## VIT_19s0177g00310 – Tryptophan synthase, Vitis vinifera [F6H9B6]

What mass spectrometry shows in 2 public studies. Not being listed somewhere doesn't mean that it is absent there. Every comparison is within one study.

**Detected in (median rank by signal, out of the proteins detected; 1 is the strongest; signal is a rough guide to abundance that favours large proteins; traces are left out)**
berry mesocarp [no. 630 of 1400 (1 study)]
leaf [no. 1500 of 2900 (1 study)]
leaf (Vitis vinifera with Grapevine red blotch virus) [no. 1600 of 3000 (1 study)]
leaf petiole (Vitis vinifera with Grapevine red blotch virus) [no. 2000 of 4000 (1 study)]
young leaf [no. 1700 of 2400 (1 study)]
leaf petiole [no. 2700 of 3900 (1 study)]

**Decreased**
veraison vs pre-veraison — berry mesocarp of Niagara Rosada grapevine — 9× (n=3)
post-veraison vs pre-veraison — berry mesocarp of Niagara Rosada grapevine — 5.9× (n=3)